## MUT – Methylmalonyl-CoA mutase, mitochondrial, Homo sapiens

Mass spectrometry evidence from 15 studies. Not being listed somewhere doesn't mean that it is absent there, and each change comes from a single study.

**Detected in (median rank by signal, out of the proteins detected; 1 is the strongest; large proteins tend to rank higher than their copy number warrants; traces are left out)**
- NALM-6 cells	no. 1600 of 8100 (1 study)
- blood platelets	no. 1200 of 4100 (1 study)
- T24 cells	no. 1400 of 5700 (1 study)
- gingival fibroblasts (Homo sapiens with Human alphaherpesvirus 1)	no. 1400 of 5200 (1 study)
- intervertebral disc (Homo sapiens with Mycobacterium tuberculosis)	no. 750 of 1400 (1 study)
- interventricular septum	no. 1500 of 5400 (1 study)
- pancreas	no. 1300 of 2600 (1 study)
- HMC3 cells	no. 2400 of 8200 (1 study)
- ReN-derived astrocytes	no. 1300 of 2300 (1 study)
- kidney organoids	no. 1800 of 4200 (1 study)
- EBC-1 cells	no. 3400 of 7100 (1 study)

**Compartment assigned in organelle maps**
- nucleus	NCI-H1568 cells, NCI-H2009 cells, NCI-H727 cells
- mitochondrion	NCI-H1975 cells, HEK293 cells

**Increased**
- pancreatic cells differentiated in vitro from human embryonic stem cell line HUES8; day 59 duct-like organoids vs day 13 pancreatic progenitors: 1.4-fold (n=3)

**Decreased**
- human TIG-3 diploid fibroblasts and derived cell lines; c-Myc transformation vs hTERT/SV40 immortalized cells: 1.7-fold (n=4)